== Streptomyces coelicolor SCO1925 (Fe-S cluster assembly protein SufB) ==

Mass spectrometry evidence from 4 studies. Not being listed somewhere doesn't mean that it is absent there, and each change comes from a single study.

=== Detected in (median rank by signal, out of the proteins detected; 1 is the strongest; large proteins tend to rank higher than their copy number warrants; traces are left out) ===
  cultured cells — #270 of 1900 (4 studies, 96 to 780)

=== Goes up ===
  Streptomyces coelicolor colonies grown on SFM agar | strain 2H1I vs wild type | 1.6× (n=3)

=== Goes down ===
  mycelium of Streptomyces coelicolor M145 from batch fermentations | 41 h vs 29 h after inoculation (after vs before phosphate depletion) | 1.7× (n=3)